## MSG5 Tyrosine-protein phosphatase MSG5, Saccharomyces cerevisiae

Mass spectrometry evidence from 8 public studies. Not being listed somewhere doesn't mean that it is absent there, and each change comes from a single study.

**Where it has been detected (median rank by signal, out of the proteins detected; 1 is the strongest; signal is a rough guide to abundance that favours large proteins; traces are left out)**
- cultured cells  #2700 of 4300 (2 studies, 2500 to 2900)

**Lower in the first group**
- 2 h glycerol at 37°C vs glucose, wild type, in Saccharomyces cerevisiae BY4741 cells: 4.5× (n=4)
- prior heat shock vs no heat shock, 20 h glucose starvation with antimycin A, in haploid Saccharomyces cerevisiae cells grown in SCD medium: 1.7× (n=4)

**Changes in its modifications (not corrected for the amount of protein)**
- S101 phosphorylation (P38590): nitrogen starvation vs exponential growth, wild type, in Saccharomyces cerevisiae wild-type cells grown in synthetic dextrose complete medium: 2.1× lower (n=6)
- S126 phosphorylation (P38590): nitrogen starvation vs exponential growth, wild type, in Saccharomyces cerevisiae wild-type cells grown in synthetic dextrose complete medium: 2.4× lower (n=6)
- S133 phosphorylation (P38590): rapamycin for 1 h vs untreated, in npr1 deletion cells, in Saccharomyces cerevisiae cells grown in synthetic dextrose complete medium: 4.6× lower (n=3)
- S134 phosphorylation (P38590): rapamycin for 1 h vs untreated, in npr1 deletion cells, in Saccharomyces cerevisiae cells grown in synthetic dextrose complete medium: 3.9× lower (n=3)
- S134 phosphorylation (P38590): nitrogen starvation vs exponential growth, wild type, in Saccharomyces cerevisiae wild-type cells grown in synthetic dextrose complete medium: 4.6× lower (n=6)
- S135 phosphorylation (P38590): starvation vs exponential growth, in Saccharomyces cerevisiae BY4741 cells: quantified only in Exponential (n=2)
- S151 phosphorylation (P38590): nitrogen starvation vs exponential growth, wild type, in Saccharomyces cerevisiae wild-type cells grown in synthetic dextrose complete medium: 1.8× lower (n=6)
- S153 phosphorylation (P38590): nitrogen starvation vs exponential growth, wild type, in Saccharomyces cerevisiae wild-type cells grown in synthetic dextrose complete medium: 1.5× lower (n=6)
- S22 phosphorylation (P38590): 8 days of starvation vs exponential growth, both untreated, in Saccharomyces cerevisiae cells grown in SD medium: 7.4× lower (n=3)
- S22 phosphorylation (P38590): nitrogen starvation vs exponential growth, wild type, in Saccharomyces cerevisiae wild-type cells grown in synthetic dextrose complete medium: 1.6× lower (n=6)
- S22 phosphorylation (P38590): starvation vs exponential growth, in Saccharomyces cerevisiae BY4741 cells: quantified only in Exponential (n=2)
- S406 phosphorylation (P38590): nitrogen starvation vs exponential growth, wild type, in Saccharomyces cerevisiae wild-type cells grown in synthetic dextrose complete medium: 2.8× lower (n=6)
- S409 phosphorylation (P38590): rapamycin for 1 h vs untreated, in npr1 deletion cells, in Saccharomyces cerevisiae cells grown in synthetic dextrose complete medium: 1.7× lower (n=3)
- S409 phosphorylation (P38590): nitrogen starvation vs exponential growth, wild type, in Saccharomyces cerevisiae wild-type cells grown in synthetic dextrose complete medium: 3.1× lower (n=6)
- S98 phosphorylation (P38590): rapamycin for 1 h vs untreated, in npr1 deletion cells, in Saccharomyces cerevisiae cells grown in synthetic dextrose complete medium: 1.9× lower (n=3)
- S98 phosphorylation (P38590): PKA inhibitor vs untreated, in exponential growth, in Saccharomyces cerevisiae cells grown in SD medium: 5.2× lower (n=3)
- S98 phosphorylation (P38590): 8 days of starvation vs exponential growth, both untreated, in Saccharomyces cerevisiae cells grown in SD medium: quantified only in exponential untreated (n=3)
- S98 phosphorylation (P38590): nitrogen starvation vs exponential growth, wild type, in Saccharomyces cerevisiae wild-type cells grown in synthetic dextrose complete medium: 2.2× lower (n=6)
- T170 phosphorylation (P38590): rapamycin for 1 h vs untreated, in npr1 deletion cells, in Saccharomyces cerevisiae cells grown in synthetic dextrose complete medium: 1.6× lower (n=3)
- T170 phosphorylation (P38590): heat shock vs exponential growth, both untreated, in Saccharomyces cerevisiae cells grown in SD medium: 4.7× lower (n=3)
- T178 phosphorylation (P38590): nitrogen starvation vs exponential growth, wild type, in Saccharomyces cerevisiae wild-type cells grown in synthetic dextrose complete medium: 1.7× lower (n=6)
- T437 phosphorylation (P38590): nitrogen starvation vs exponential growth, wild type, in Saccharomyces cerevisiae wild-type cells grown in synthetic dextrose complete medium: 1.5× lower (n=6)